**Gossypium hirsutum LOC107920754 (Reactive Intermediate Deaminase A, chloroplastic)**

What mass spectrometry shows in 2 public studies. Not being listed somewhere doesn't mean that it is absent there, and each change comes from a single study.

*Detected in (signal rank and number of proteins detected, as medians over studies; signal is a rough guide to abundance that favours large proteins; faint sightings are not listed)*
• leaf	no. 120 of 3000 (1 study)
• anther	no. 220 of 3100 (1 study)
• pollen, binucleate microspore stage	no. 300 of 4500 (1 study)
• mature pollen	no. 320 of 4400 (1 study)
• pollen, tetrad stage	no. 500 of 4400 (1 study)
• pollen, uninucleate microspore stage	no. 560 of 4400 (1 study)
• pollen	no. 500 of 810 (1 study)